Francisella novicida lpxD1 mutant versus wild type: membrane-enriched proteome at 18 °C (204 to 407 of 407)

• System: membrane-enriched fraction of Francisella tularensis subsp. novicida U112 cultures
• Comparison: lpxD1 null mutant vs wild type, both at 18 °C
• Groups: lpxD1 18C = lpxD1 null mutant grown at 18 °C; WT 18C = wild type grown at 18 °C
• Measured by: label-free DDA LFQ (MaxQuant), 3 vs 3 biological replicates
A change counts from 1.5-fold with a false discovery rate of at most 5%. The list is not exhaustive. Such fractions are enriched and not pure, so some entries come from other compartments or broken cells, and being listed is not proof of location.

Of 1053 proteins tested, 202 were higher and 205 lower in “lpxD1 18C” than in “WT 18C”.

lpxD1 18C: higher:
gene_name	protein_name	fold_change	replicates_agreeing	q
FTN_1458	DUF3833 domain-containing protein	2.2-fold	3/3	0.003
nadK	NAD kinase	2.2-fold	3/3	0.003
secG	Protein-export membrane protein SecG	2.2-fold	3/3	0.008
FTN_1507	Pilus assembly protein	2.2-fold	3/3	0.0004
FTN_0180	Dienelactone hydrolase family protein	2.2-fold	3/3	0.002
cynT	Carbonic anhydrase	2.2-fold	3/3	0.001
FTN_0745	Uncharacterized protein	2.2-fold	3/3	0.0003
kdpD	Two component regulator, sensor histidine kinase kdpD	2.2-fold	3/3	0.0001
FTN_1505	Uncharacterized protein	2.2-fold	3/3	0.0004
ampG	Peptide-acetyl-coenzyme A transporter (PAT) family protein	2.1-fold	3/3	0.02
FTN_1272	Proton-dependent oligopeptide transporter (POT) family protein, di-or tripeptide:H+ symporter	2.1-fold	3/3	8e-05
kdpA	Potassium-transporting ATPase potassium-binding subunit	2.1-fold	3/3	0.005
parE	DNA topoisomerase 4 subunit B	2.1-fold	3/3	0.0005
oppB	Peptide/opine/nickel uptake transporter (PepT) family protein	2-fold	3/3	0.005
FTN_0721	Uncharacterized protein	2-fold	3/3	0.002
recN	DNA repair protein RecN	2-fold	3/3	0.004
uvrA	UvrABC system protein A	2-fold	3/3	0.0002
FTN_1261	Uncharacterized protein	2-fold	3/3	0.0008
ftsI	Cell division protein, peptidoglycan synthetase (PBP)	2-fold	3/3	0.002
trpB	Tryptophan synthase beta chain	2-fold	3/3	0.002
FTN_0381	Uncharacterized protein	2-fold	3/3	0.004
mutL	DNA mismatch repair protein MutL	2-fold	3/3	0.02
rlmL	Ribosomal RNA large subunit methyltransferase K/L	2-fold	3/3	0.0006
FTN_0597	Protein-disulfide isomerase	1.9-fold	3/3	0.003
mdaB	NADPH-quinone reductase (Modulator of drug activity B)	1.9-fold	3/3	0.005
rpoZ	DNA-directed RNA polymerase subunit omega	1.9-fold	3/3	0.002
FTN_1158	Methyltransferase	1.9-fold	3/3	0.003
FTN_1265	Peptidoglycan hydrolase	1.9-fold	3/3	0.001
FTN_0269	C4-dicarboxylate anaerobic carrier	1.9-fold	3/3	0.005
FTN_1256	O-antigen ligase-related domain-containing protein	1.9-fold	3/3	0.005
FTN_0929	Uncharacterized protein	1.9-fold	3/3	0.02
rsfS	Ribosomal silencing factor RsfS	1.9-fold	3/3	0.003
FTN_0004	Aspartate/glutamate transporter	1.9-fold	2/2	0.02
cfa	Cyclopropane fatty acid synthase, methyltransferase	1.9-fold	3/3	0.0009
FTN_1269	Uncharacterized protein	1.9-fold	3/3	0.007
FTN_0868	Uncharacterized protein	1.9-fold	3/3	0.009
glpK	Glycerol kinase	1.9-fold	3/3	0.0006
pepO	M13 family metallopeptidase	1.9-fold	3/3	0.0001
tilS	tRNA(Ile)-lysidine synthase	1.9-fold	3/3	0.02
tmk	Thymidylate kinase	1.8-fold	3/3	0.01
FTN_1252	Choloylglycine hydrolase family protein	1.8-fold	3/3	0.0007
FTN_0282	Uncharacterized protein	1.8-fold	3/3	0.0003
FTN_0504	Lysine decarboxylase	1.8-fold	3/3	0.005
FTN_0850	Transcriptional regulator	1.8-fold	3/3	0.009
FTN_1016	Uncharacterized protein	1.8-fold	3/3	0.04
FTN_0392	Transcriptional regulator, LysR family	1.8-fold	3/3	0.01
FTN_1064	PhoH family protein, putative ATPase	1.8-fold	3/3	0.0008
mfd	Transcription-repair-coupling factor	1.8-fold	3/3	0.01
relA	GDP pyrophosphokinase/GTP pyrophosphokinase	1.8-fold	3/3	0.009
holC	DNA polymerase III, chi subunit	1.8-fold	3/3	0.02
kdsB	3-deoxy-manno-octulosonate cytidylyltransferase	1.8-fold	3/3	0.03
FTN_1240	BolA family protein	1.8-fold	3/3	0.01
xerC	Tyrosine recombinase XerC	1.8-fold	3/3	0.03
FTN_1609	Membrane fusion protein	1.8-fold	3/3	0.0005
FTN_0312	Drug:H+ antiporter-1 (DHA1) family protein	1.8-fold	3/3	0.003
ruvB	Holliday junction branch migration complex subunit RuvB	1.8-fold	3/3	0.009
FTN_0404	Peptide-methionine (R)-S-oxide reductase	1.8-fold	3/3	0.02
FTN_1372	Uncharacterized protein	1.7-fold	3/3	0.0006
FTN_1618	Uncharacterized protein	1.7-fold	3/3	0.007
hemG	Protoporphyrinogen oxidase	1.7-fold	3/3	0.003
FTN_1268	Uncharacterized protein	1.7-fold	3/3	0.0008
tolB	Tol-Pal system protein TolB	1.7-fold	3/3	0.0006
uspA	Universal stress protein	1.7-fold	3/3	0.0006
nuoH	NADH-quinone oxidoreductase subunit H	1.7-fold	3/3	0.02
FTN_0132	Uncharacterized protein	1.7-fold	3/3	0.005
FTN_1399	Uncharacterized protein	1.7-fold	3/3	0.02
FTN_0109	Uncharacterized protein	1.7-fold	3/3	0.001
FTN_1255	Glycosyl transferase, family 8	1.7-fold	3/3	0.001
obg	GTPase Obg	1.7-fold	3/3	0.001
FTN_0033	chorismate mutase	1.7-fold	3/3	0.0006
FTN_0567	Elongation factor P--(R)-beta-lysine ligase	1.7-fold	3/3	0.01
FTN_0634	Oxidoreductase, short chain dehydrogenase/reductase family	1.7-fold	3/3	0.005
FTN_0976	ThiF family protein	1.7-fold	3/3	0.008
plsY	Glycerol-3-phosphate acyltransferase	1.7-fold	3/3	0.009
FTN_1446	Uncharacterized protein	1.7-fold	3/3	0.02
hemH	Ferrochelatase	1.7-fold	3/3	0.006
FTN_1130	Amino acid-polyamine-organocation (APC) superfamily	1.7-fold	3/3	0.01
FTN_1440	Uncharacterized protein	1.7-fold	3/3	0.02
lepB	Signal peptidase I	1.6-fold	3/3	0.004
ftsQ	Cell division protein FtsQ	1.6-fold	3/3	0.02
infC	Translation initiation factor IF-3	1.6-fold	3/3	0.004
FTN_0911	Glycosyl hydrolases family 31 protein	1.6-fold	3/3	0.01
clpB	Chaperone protein ClpB	1.6-fold	3/3	0.002
galP2	Galactose-proton symporter, major facilitator superfamily (MFS) transport protein	1.6-fold	3/3	0.003
nupC	Nucleoside permease NUP family protein	1.6-fold	3/3	0.01
gpsA	Glycerol-3-phosphate dehydrogenase [NAD(P)+]	1.6-fold	3/3	0.02
mutM	Formamidopyrimidine-DNA glycosylase	1.6-fold	3/3	0.01
smpB	SsrA-binding protein	1.6-fold	3/3	0.02
FTN_1133	Uncharacterized protein	1.6-fold	2/2	0.05
uvrC	UvrABC system protein C	1.6-fold	3/3	0.03
FTN_1367	Uncharacterized protein	1.6-fold	3/3	0.002
FTN_1258	Dual-action ribosomal maturation protein DarP	1.6-fold	3/3	0.007
FTN_0344	Aspartate:alanine exchanger (AAE) family protein	1.6-fold	3/3	0.009
FTN_1448	Uncharacterized protein	1.6-fold	3/3	0.004
rpoH	RNA polymerase sigma factor RpoH	1.6-fold	3/3	0.02
infA	Translation initiation factor IF-1	1.6-fold	3/3	0.006
FTN_1547	Ancillary SecYEG translocon subunit	1.6-fold	3/3	0.002
FTN_1522	Subunit of DnaJ/DnaK/GrpE: chaperone with DnaK heat shock protein	1.5-fold	3/3	0.005
mglA	Macrophage growth locus, protein A	1.5-fold	3/3	0.01
plsX	Phosphate acyltransferase	1.5-fold	3/3	0.005
sdaA	L-serine dehydratase	1.5-fold	3/3	0.03
minD	Site-determining protein	1.5-fold	3/3	0.001
priA	Primosomal protein N	1.5-fold	3/3	0.05
FTN_1451	Uncharacterized protein	1.5-fold	3/3	0.003
holA	DNA polymerase III, delta subunit	1.5-fold	3/3	0.02
FTN_1117	ATP binding protein	1.5-fold	3/3	0.03

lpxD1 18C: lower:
symbol	name	fold_change	replicates_agreeing	q
FTN_1101	Uncharacterized protein	2-fold	3/3	0.04
pyrH	Uridylate kinase	2-fold	2/2	0.04
FTN_0973	Peroxiredoxin of the AhpC/TSA family	2-fold	3/3	0.007
aspS	Aspartate--tRNA(Asp/Asn) ligase	2-fold	3/3	0.04
FTN_0925	Uncharacterized protein	2-fold	3/3	0.002
metK	S-adenosylmethionine synthase	2-fold	3/3	0.003
FTN_1242	DedA family protein	2-fold	3/3	0.05
fabl	Enoyl-[acyl-carrier-protein] reductase	2-fold	3/3	0.0008
ilvC	Ketol-acid reductoisomerase (NADP(+))	2-fold	3/3	0.01
fabD	Malonyl CoA-acyl carrier protein transacylase	2-fold	3/3	0.05
gatC	Glu-tRNAGln amidotransferase C subunit	2-fold	3/3	0.04
blc	Outer membrane lipoprotein Blc	2-fold	3/3	0.001
rplS	Large ribosomal subunit protein bL19	1.9-fold	3/3	0.002
upp	Uracil phosphoribosyltransferase	1.9-fold	3/3	0.008
cscK	ROK family protein	1.9-fold	3/3	0.03
rpsT	Small ribosomal subunit protein bS20	1.9-fold	3/3	0.006
hflK	Protein HflK	1.9-fold	3/3	0.0006
FTN_0854	Amidinotransferase	1.9-fold	3/3	0.01
prfC	Peptide chain release factor 3	1.9-fold	3/3	0.001
rpiA	Ribose-5-phosphate isomerase A	1.9-fold	3/3	0.008
ileS	Isoleucine--tRNA ligase	1.9-fold	3/3	0.007
fusA	Elongation factor G	1.9-fold	3/3	0.0006
FTN_1666	Ubiquinone biosynthesis accessory factor UbiK	1.9-fold	3/3	0.02
rpsC	Small ribosomal subunit protein uS3	1.9-fold	3/3	0.0002
miaB	tRNA-2-methylthio-N(6)-dimethylallyladenosine synthase	1.8-fold	3/3	0.004
dnaK	Chaperone protein DnaK	1.8-fold	3/3	0.0002
FTN_1380	Aspartate/tyrosine/aromatic aminotransferase	1.8-fold	3/3	0.04
rpmE	Large ribosomal subunit protein bL31	1.8-fold	3/3	0.001
dcd	dCTP deaminase	1.8-fold	3/3	0.03
fabH	3-oxoacyl-[acyl-carrier-protein] synthase 3	1.8-fold	3/3	0.004
purH	Bifunctional purine biosynthesis protein PurH	1.8-fold	3/3	0.006
wbtP	Galactosyl transferase	1.8-fold	3/3	0.008
FTN_0410	Aminotransferase	1.8-fold	3/3	0.008
tuf	Elongation factor Tu	1.8-fold	3/3	0.002
groEL	Chaperonin GroEL	1.8-fold	3/3	0.002
FTN_0894	GDSL-like lipolytic enzyme	1.8-fold	3/3	0.008
glyA	Serine hydroxymethyltransferase	1.8-fold	3/3	0.02
FTN_0765	Choloylglycine hydrolase family protein	1.8-fold	3/3	0.002
FTN_1696	Uncharacterized protein	1.7-fold	3/3	0.005
rpsN	Small ribosomal subunit protein uS14	1.7-fold	3/3	0.006
FTN_1382	Uncharacterized protein	1.7-fold	3/3	0.009
rpsO	Small ribosomal subunit protein uS15	1.7-fold	3/3	0.0004
rplO	Large ribosomal subunit protein uL15	1.7-fold	3/3	0.007
FTN_0140	ABC-type anion transport system, duplicated permease component	1.7-fold	3/3	0.004
FTN_0407	Amino acid transporter (AAT) family protein	1.7-fold	3/3	0.005
pepA	Probable cytosol aminopeptidase	1.7-fold	3/3	0.005
rpsH	Small ribosomal subunit protein uS8	1.7-fold	3/3	0.0007
purA	Adenylosuccinate synthetase	1.7-fold	3/3	0.04
fopA	OmpA family protein	1.7-fold	3/3	0.0003
sohB	Peptidase family S49 protein	1.7-fold	3/3	0.0006
cydD	ABC-type transport ATP-binding protein CydD	1.7-fold	3/3	0.006
lpcC	Glycosyl transferase, group 1	1.7-fold	3/3	0.0005
rplK	Large ribosomal subunit protein uL11	1.7-fold	3/3	0.004
FTN_0771	Protein-disulfide isomerase	1.7-fold	3/3	0.0005
ubiH	2-octaprenyl-6-methoxyphenyl hydroxylase	1.7-fold	3/3	0.02
dnaJ	Chaperone protein DnaJ	1.7-fold	3/3	0.001
trmB	tRNA (guanine-N(7)-)-methyltransferase	1.7-fold	3/3	0.02
FTN_0322	VacJ like lipoprotein	1.7-fold	3/3	0.007
sucD	Succinate--CoA ligase	1.7-fold	3/3	0.03
hflC	Protein HflC	1.7-fold	3/3	0.0005
tsf	Elongation factor Ts	1.7-fold	3/3	0.01
FTN_0072	LPS fatty acid acyltransferase	1.7-fold	3/3	0.002
rplR	Large ribosomal subunit protein uL18	1.7-fold	3/3	0.0004
metG	Methionine--tRNA ligase	1.7-fold	3/3	0.03
rdgC	Recombination-associated protein RdgC	1.6-fold	3/3	0.02
rplM	Large ribosomal subunit protein uL13	1.6-fold	3/3	0.0002
ubiF	2-octaprenyl-3-methyl-6-methoxy-1,4-benzoquinol hydroxylase	1.6-fold	3/3	0.02
rplC	Large ribosomal subunit protein uL3	1.6-fold	3/3	0.0004
sufC	SufS activator complex, sufC subunit	1.6-fold	3/3	0.03
pilB	Type IV pili ATPase	1.6-fold	3/3	0.02
gcvPB	Probable glycine dehydrogenase (decarboxylating) subunit 2	1.6-fold	3/3	0.03
mpl	UDP-N-acetylmuramate:L-alanyl-gamma-D-glutamyl-meso-diaminopimelate ligase	1.6-fold	3/3	0.03
FTN_1749	Acyltransferase	1.6-fold	3/3	0.0006
rpsD	Small ribosomal subunit protein uS4	1.6-fold	3/3	0.0009
FTN_0182	ATP-binding cassette (ABC) superfamily protein	1.6-fold	3/3	0.004
rplP	Large ribosomal subunit protein uL16	1.6-fold	3/3	0.0006
pilM	Type IV pili, pilus assembly protein	1.6-fold	3/3	0.01
gatB	Aspartyl/glutamyl-tRNA(Asn/Gln) amidotransferase subunit B	1.6-fold	3/3	0.03
FTN_1643	Glutaredoxin	1.6-fold	3/3	0.03
cphB	Cyanophycinase	1.6-fold	3/3	0.01
ubiG	Ubiquinone biosynthesis O-methyltransferase	1.6-fold	3/3	0.02
msbA	Lipid A export ATP-binding/permease protein MsbA	1.6-fold	3/3	0.001
FTN_0638	Sulfate permease family protein	1.6-fold	3/3	0.01
ubiB	Probable protein kinase UbiB	1.6-fold	3/3	0.002
FTN_0709	Uncharacterized protein	1.6-fold	3/3	0.05
fabF	3-oxoacyl-[acyl-carrier-protein] synthase 2	1.6-fold	3/3	0.005
rpsP	Small ribosomal subunit protein bS16	1.6-fold	3/3	0.03
rplD	Large ribosomal subunit protein uL4	1.5-fold	3/3	0.03
hemC	Porphobilinogen deaminase	1.5-fold	3/3	0.03
lipA	Lipoyl synthase	1.5-fold	3/3	0.02
acpP	Acyl carrier protein	1.5-fold	3/3	0.004
FTN_1698	Dam-replacing family protein	1.5-fold	3/3	0.02
FTN_0700	L-Ala-D/L-Glu epimerase	1.5-fold	3/3	0.02
rpmA	Large ribosomal subunit protein bL27	1.5-fold	3/3	0.04
lolD	Lipoprotein-releasing system ATP-binding protein LolD	1.5-fold	3/3	0.005
rpsB	Small ribosomal subunit protein uS2	1.5-fold	3/3	0.005
FTN_0885	Proton-dependent oligopeptide transporter (POT) family protein, di-or tripeptide:H+ symporter	1.5-fold	3/3	0.04
tolQ	Group A colicin translocation tolQ protein	1.5-fold	3/3	0.006